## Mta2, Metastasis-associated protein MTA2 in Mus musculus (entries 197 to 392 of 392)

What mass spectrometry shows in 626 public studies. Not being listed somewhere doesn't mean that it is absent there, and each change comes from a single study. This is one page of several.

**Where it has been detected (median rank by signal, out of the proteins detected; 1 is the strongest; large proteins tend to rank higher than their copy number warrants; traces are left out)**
- dorsal root ganglion macrophages; #950 of 1900 (1 study)
- alveolar macrophages; #1400 of 4000 (1 study)
- Hoxb8-derived neutrophils; #1400 of 3900 (1 study)
- brain endothelial cells; #1500 of 4300 (5 studies, 570 to 2200)
- iKras PDAC cells; #1700 of 5100 (1 study)
- Paneth cells (Mus musculus with Salmonella enterica); #1600 of 4600 (1 study)
- Paneth cells; #1600 of 4600 (1 study)
- bone marrow-derived dendritic cells (Mus musculus with Murine coronavirus); #1200 of 2600 (1 study)
- Y1 cells; #1400 of 3400 (1 study)
- cortical GFP-negative cells; #1500 of 3900 (2 studies, 1200 to 1800)
- sublingual gland; #1500 of 3900 (1 study)
- C2C12 myotubes; #1700 of 5400 (2 studies, 1400 to 2100)
- cerebral microvessels; #1100 of 2300 (1 study)
- small intestine; #1800 of 6000 (2 studies, 1500 to 2200)
- peritoneal macrophages; #2000 of 6800 (1 study)
- kidney tubules; #1900 of 6100 (2 studies, 1800 to 2000)
- thoracic aorta; #2100 of 7900 (1 study)
- blood myeloid cells; #1900 of 6000 (1 study)
- Hoxb8-derived macrophages; #1700 of 5100 (2 studies, 1500 to 2000)
- cultured microglia; #2000 of 7000 (1 study)
- colon; #1500 of 3700 (10 studies, middle half 1400 to 1600)
- MIN6 cells; #1800 of 5600 (2 studies, 1300 to 2400)
- superior mesenteric artery; #1200 of 2400 (1 study)
- hippocampal neurons; #2100 of 7300 (2 studies, 2000 to 2300)
- pancreatic islets; #2100 of 7200 (4 studies, 1700 to 2400)
- cardiac endothelial cells; #1100 of 2100 (1 study)
- fetal liver HSPCs; #1500 of 3800 (1 study)
- dorsal root ganglion; #2400 of 8800 (2 studies, 1500 to 3200)
- kidney; #1900 of 5800 (20 studies, middle half 1400 to 2300)
- intestine; #2200 of 7600 (3 studies, 1100 to 2200)
- olfactory bulb; #1900 of 5200 (2 studies, 1400 to 2300)
- heart left ventricle; #1800 of 4600 (4 studies, 1500 to 2200)
- round spermatids; #2000 of 6100 (2 studies, 1300 to 2800)
- submandibular gland; #1600 of 3900 (1 study)
- cerebellum; #2000 of 6000 (7 studies, 900 to 2200)
- thalamus; #2500 of 8800 (1 study)
- synovial fluid; #1200 of 2000 (1 study)
- midbrain; #1900 of 5100 (1 study)
- cerebral cortex; #2100 of 6300 (9 studies, middle half 1900 to 2900)
- testis; #2100 of 5900 (7 studies, 1400 to 2500)
- reprogrammed hepatocytes; #1700 of 3800 (1 study)
- cecum; #1800 of 4200 (1 study)
- liver-recruited macrophages; #1900 of 4600 (1 study)
- cortico-hippocampal neurons; #1800 of 4000 (1 study)
- blastocyst; #2000 of 4400 (3 studies, 1400 to 2100)
- sciatic nerve; #2400 of 6700 (4 studies, 1800 to 4000)
- liver; #2100 of 5200 (70 studies, middle half 1700 to 2500)
- cecal submucosal edema; #1300 of 2100 (1 study)
- dentate gyrus; #2100 of 4700 (1 study)
- skeletal muscle; #2500 of 6500 (3 studies, 1300 to 2700)
- GT1-7 cells; #1900 of 3700 (1 study)
- pericytes; #2200 of 5000 (1 study)
- subcutaneous adipose tissue; #2900 of 8700 (1 study)
- muscle; #1900 of 3500 (1 study)
- cardiomyocytes; #2500 of 5800 (2 studies, 2000 to 2900)
- lymph node fibroblastic reticular cells; #1700 of 2800 (1 study)
- brainstem; #2300 of 5000 (2 studies, 1800 to 2800)
- right atrium; #2400 of 5500 (2 studies, 2100 to 2800)
- heart; #2300 of 4900 (12 studies, middle half 1900 to 3100)
- aortic root; #1600 of 2400 (1 study)
- pancreas; #2900 of 7400 (2 studies, 2300 to 3500)
- gonadal adipose tissue; #2700 of 6400 (1 study)
- prefrontal cortex; #2500 of 5600 (4 studies, 2100 to 3000)
- brain; #2700 of 5900 (28 studies, middle half 2200 to 3400)
- hippocampus; #2600 of 5700 (20 studies, middle half 2300 to 2900)
- brown adipose tissue; #2700 of 6000 (5 studies, 760 to 3400)
- primary hepatocytes; #2500 of 4900 (2 studies, 2300 to 2700)
- granulosa cells; #2000 of 3200 (1 study)
- lens; #2000 of 3200 (1 study)
- spinal cord; #2600 of 5300 (2 studies, 2000 to 3200)
- visceral adipose tissue; #2800 of 6300 (2 studies, 2600 to 3100)
- subcutaneous white adipose tissue; #2900 of 6100 (3 studies, 2400 to 3500)
- right ventricle; #2600 of 5000 (2 studies, 2300 to 3000)
- soleus muscle; #2600 of 4900 (2 studies, 2400 to 2800)
- left atrium; #2700 of 5300 (2 studies, 2200 to 3300)
- epididymal white adipose tissue; #2800 of 5500 (4 studies, 1800 to 3300)
- tibialis anterior muscle; #2100 of 3000 (1 study)
- aorta; #2600 of 4600 (2 studies, 2400 to 2800)
- hippocampal CA pyramidal cell layer; #2400 of 3800 (1 study)
- frontal cortex; #2900 of 5400 (2 studies, 2700 to 3100)
- striatum; #3100 of 5700 (5 studies, 1400 to 3400)
- muscle-tendon junction; #2400 of 3400 (1 study)
- circle of Willis; #2600 of 4000 (1 study)
- calvarial osteoblasts; #2900 of 4800 (1 study)
- left ventricle; #3000 of 4900 (3 studies, 2000 to 3100)
- skin fibroblasts; #3200 of 5400 (1 study)
- late 2-cell embryo; #3200 of 5200 (2 studies, 2800 to 3600)
- cortex; #3900 of 6700 (1 study)
- nucleus accumbens; #3700 of 5400 (1 study)
- hypothalamus; #4200 of 7100 (3 studies, 3400 to 5000)
- mini-oocytes; #4100 of 6000 (1 study)

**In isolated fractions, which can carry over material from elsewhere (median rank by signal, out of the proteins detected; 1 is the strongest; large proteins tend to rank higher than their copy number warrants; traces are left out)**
- embryonic fibroblasts, chromatin gradient fraction 2; #12 of 1900 (1 study)
- embryonic fibroblasts, chromatin gradient fraction 3; #36 of 990 (1 study)
- C2C12 cells, nucleus; #120 of 5800 (1 study)
- forebrain excitatory neurons, nucleus; #110 of 2100 (1 study)
- embryonic stem cells, mitotic chromosomes; #150 of 3100 (1 study)
- embryonic fibroblasts, chromatin gradient fraction 4; #120 of 1900 (1 study)
- embryonic stem cells, nuclear extract; #240 of 3200 (2 studies, 130 to 340)
- early differentiated embryonic stem cells, chromatin; #270 of 4200 (1 study)
- embryonic stem cells, nucleus; #330 of 4900 (2 studies, 260 to 400)
- tail tendon, soluble fraction; #240 of 2600 (1 study)
- embryonic stem cells, chromatin; #320 of 3500 (5 studies, 240 to 530)
- epiblast stem cells, chromatin; #390 of 4000 (1 study)
- pluripotent stem cells, chromatin; #520 of 5600 (1 study)
- liver, nucleus; #380 of 2800 (1 study)
- brain, pericentric heterochromatin; #410 of 2800 (1 study)
- mesothelial cells, membranes; #600 of 6000 (1 study)
- small intestinal epithelial cells, membranes; #620 of 6400 (1 study)
- brain, nucleus; #430 of 3100 (1 study)
- SCLC cells, extracellular vesicles; #380 of 2300 (1 study)
- MH-S cells, extracellular vesicles; #530 of 4300 (1 study)
- retina outer nuclear layer, outer nuclear layer; #480 of 3200 (1 study)
- liver, pericentric heterochromatin; #430 of 2100 (1 study)
- bone marrow, membranes; #890 of 8500 (1 study)
- heart left ventricle, soluble fraction; #720 of 5500 (1 study)
- hepatic stellate cells, membranes; #630 of 3900 (1 study)
- neocortex, 80S ribosomes; #520 of 2200 (1 study)
- stem cells, chromatin; #740 of 4600 (1 study)
- hepatic stellate cells, cytosol; #620 of 3100 (1 study)
- induced regulatory T cells, cell surface; #560 of 2400 (1 study)
- dermal microvascular endothelial cells, extracellular vesicles; #740 of 3300 (1 study)
- liver, post-nuclear supernatant; #810 of 3800 (1 study)
- small intestinal epithelial cells, cytosol; #960 of 4900 (1 study)
- lung, nuclear extract; #1300 of 7400 (1 study)
- liver, nuclear extract; #1300 of 6500 (1 study)
- T-cell blasts, exosomes; #960 of 3500 (1 study)
- brain endothelial cells, extracellular vesicles; #1200 of 4900 (1 study)
- bone marrow neutrophils, neutrophil extracellular traps; #1200 of 4600 (1 study)
- pancreas, soluble fraction; #1100 of 4000 (1 study)
- kidney, nuclear extract; #1700 of 7200 (1 study)
- brain microvessels, microvascular fragments; #1900 of 9100 (1 study)
- hippocampus, cytosol; #1900 of 7800 (1 study)
- bone marrow, cytoplasm; #2000 of 7300 (1 study)

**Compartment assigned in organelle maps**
- nucleus; kidney, liver, RAW264.7 cells

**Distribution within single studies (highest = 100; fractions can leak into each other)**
- kidney 100, liver 73, brain 53
- thymus 100, spleen 29, lung 4
- blastocyst 100, morula 77, 8-cell embryo 64, 4-cell embryo 36, down to late 1-cell embryo 5
- microglia 100, BV-2 cells 20, cultured microglia 19
- bone marrow 100, spleen 75, large intestine 59, small intestine 57, down to heart 15
- paw skin 100, dorsal root ganglion 25, dorsal spinal cord 20, sciatic nerve 15
- fractions of neural stem cells: nucleus 100, whole 14, cytosol 5
- cerebellum 100, olfactory bulb 83, hippocampus 55, septum 51, down to tectum 39
- fractions of 4T1 cells: small extracellular vesicles 100, large extracellular vesicles 43, 2800 g pellet 29, blebbisomes 19

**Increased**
- mouse oocytes and preimplantation embryos | 8-cell embryo vs 4-cell embryo | 1.8x (n=3)
- secreted proteins in concentrated culture supernatant of mouse 9091 pancreatic cancer cells | trametinib plus nintedanib (3 days) vs untreated | 2.6x (n=3)
- secreted proteins in concentrated culture supernatant of mouse 9091 pancreatic cancer cells | trametinib plus nintedanib (7 days) vs untreated | 3.2x (n=3)
- blastocysts from C57BL/6J female x PWK/PhJ male mice, cultured in vitro from 8-cell embryos vs full-grown oocytes of C57BL/6J female mice | blastocyst vs full-grown oocyte | quantified only in Blastocyst (n=2)
- single pre-implantation mouse embryos | mTOR inhibitor (2 days) vs normal E4.5 | 1.5x (n=5)
- EpCAM+ colonic epithelial cells sorted from distal colon of C57BL/6 mice | wild-type C. rodentium-attached cells (6 dpi) vs uninfected | 1.4x (n=3)
- EpCAM+ colonic epithelial cells sorted from distal colon of C57BL/6 mice | CRM12 C. rodentium-attached cells (6 dpi) vs uninfected | 1.4x (n=3)
- epididymal visceral white adipose tissue of mice | 4 weeks high-fat diet then 4 weeks chow vs 8 weeks regular chow | 2.9x (n=5)
- mouse oocytes and preimplantation embryos | late 2-cell embryo vs late 1-cell embryo | 3.8x (n=3)
- cytoplasmic fraction of livers from 3-month-old C57BL/6 mice | p62 T352A knock-in vs p62 wild type, both with hepatocyte Atg7 knockout | 3.3x
- mouse embryonic fibroblast (MEF) cells | osmotic stress (sucrose 450 mosm/L, 24 h) vs control medium, both mock transfected | 1.5x (n=5)
- allograft tumors of mouse melanoma cells grown in C57BL/6 mice | Ndufs4 knockout vs non-targeting control | 1.3x (n=4)
- right ventricle of mice | Pkp2 conditional knockout vs control | 1.4x (n=5)
- sciatic nerve of 4-week-old male mice | spared nerve injury vs sham surgery, 14 days after | 1.6x (n=6)
- testes of adult mice | Mov10l1 conditional knockout vs littermate control | 1.6x (n=5)

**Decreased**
- membrane fraction of bone marrow cells from INR leukemic mice co-cultured with bone marrow endothelial cells | Compound 27 Elovl1 inhibitor (7 days) vs vehicle | 2.3x (n=3)
- brain of C57BL/6J mice | 4 weeks vs 1 week of age | 1.7x (n=9)
- brown adipose tissue of adult male C57BL/6J mice | diet-induced obesity (high-fat diet) vs normal chow control | 1.6x (n=6)
- acid-extracted histone fraction of Hdac1/2-deleted mouse embryonic stem cells expressing HDAC1-FKBP12(F36V) | dTAG degrader (6 h) vs control | quantified only in control (n=4)
- mini-gut organoids grown from mouse Lgr5+ intestinal stem cells in Matrigel | differentiated enterocyte-like state (Wnt inhibition with IWP-2) vs crypt-like state (Wnt stimulation with CHIR99021) | 1.6x (n=3)
- mini-gut organoids grown in Matrigel from mouse Lgr5+ intestinal stem cells | differentiated (Wnt inhibition, IWP-2) vs crypt-like (Wnt stimulation, CHIR99021) | 1.7x (n=3)
- kidney of C57BL/6J mice | 4 weeks vs 1 week of age | 1.6x (n=10)
- cytoplasmic fraction of livers from 3-month-old C57BL/6 mice | hepatocyte-specific Atg7 knockout vs control | 2.3x
- cultured primary mouse mast cells | IgE and IL-4 vs untreated | 1.7x (n=4)
- in vitro polarised CD4+ T cells from spleen and lymph nodes of mice | HDAC1 knockout vs wild type, under classical Th2 polarisation | 2.3x (n=4)
- in vitro polarised CD4+ T cells from spleen and lymph nodes of mice | HDAC1 knockout vs wild type, under pathogenic Th2 polarisation | 1.9x (n=3)

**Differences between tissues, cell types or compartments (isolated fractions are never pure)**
- Mus musculus | brain capillary fraction vs whole brain lysate | 2.6x higher (n=4)
- Mus musculus | isolated brain endothelial cells vs full brain tissue | 4.7x higher (n=4)
- Mus musculus | cerebellum vs frontal cortex | 1.8x higher (n=8)
- Mus musculus | GFP-positive interneurons vs GFP-negative cells, both sham | 1.7x higher (n=6)
- Mus musculus | dentate gyrus granule cells vs CA pyramidal cells | 6.2x higher (n=2)
- fractions of E14 mouse embryonic stem cells | nuclear extract vs cytosolic fraction | 3.9x higher (n=2)
- Mus musculus | kidney vs brain | 1.9x higher (n=2)
- Mus musculus | Lgr5-high cells vs Lgr5-low cells | 1.5x higher (n=12)
- Mus musculus | liver vs brain | 1.4x higher (n=2)
- mouse neural stem cells | nucleus vs whole cell input | 7.4x higher (n=4)
- mouse neural stem cells | nucleus vs cytosol | 20x higher (n=4)
- Mus musculus | podocytes vs endothelial cells | 1.5x lower (n=5)
- Mus musculus | outer nuclear layer vs photoreceptor segments, in control mice | 8.8x higher (n=6)
- Mus musculus T-cell blasts | TIS vs parental cell lysate | 3.8x lower (n=3)
- Mus musculus T-cell blasts | exosomes vs parental cell lysate | 3.6x lower (n=3)
- Mus musculus T-cell blasts | exosomes vs parental cell lysate | 1.8x lower (n=3)
- Mus musculus | thymus vs spleen | 2.9x higher (n=3)

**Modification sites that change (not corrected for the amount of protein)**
- S435 phosphorylation (Q9R190): mouse 3T3-L1 adipocytes differentiated in culture | chronic insulin vs untreated, both insulin-stimulated | 1.6x lower (n=4)
- S435 phosphorylation (Q9R190): hippocampus of adult male C57BL/6N mice | pilocarpine-induced status epilepticus vs mock treatment, both 4 h after, diazepam given to both | 1.5x lower (n=4)
- S435 phosphorylation (Q9R190): mouse NIH3T3 cell clones stably expressing human Erk1 | day 3 vs day 1 after plating, wild-type Erk1 | 2.2x lower (n=3)
- S435 phosphorylation (Q9R190): mouse NIH3T3 cell clones stably expressing human Erk1 | day 3 vs day 1 after plating, Erk1 R84H | 2.6x lower (n=3)
- S435 phosphorylation (Q9R190): mouse NMuMG mammary epithelial cells stably expressing the indicated construct | Fgfr2 lacking exon 18 overexpression vs GFP | 1.5x lower (n=4)
- S587 phosphorylation (Q9R190): cultured hippocampal neurons from mouse embryos (DIV21) | high KCl (56 mM, 5 min) vs low KCl (5.6 mM, 5 min) | 2x higher (n=4)
- T534 phosphorylation (Q9R190): ULK1/ULK2 double knockout mouse embryonic fibroblasts | HBSS starvation (1 h) vs fed DMEM, in ULK1-re-expressing cells | 2.8x lower (n=5)
- T534 phosphorylation (Q9R190): mouse NIH3T3 cell clones stably expressing human Erk1 | day 3 vs day 1 after plating, wild-type Erk1 | 4.1x lower (n=3)
- T534 phosphorylation (Q9R190): mouse NIH3T3 cell clones stably expressing human Erk1 | day 3 vs day 1 after plating, Erk1 R84H | 5.6x lower (n=3)
- T534 phosphorylation (Q9R190): mouse NIH3T3 cell clones stably expressing human Erk1 | BVD-523 vs no inhibitor, Erk1 R84S, day 3 | 2.6x lower (n=3)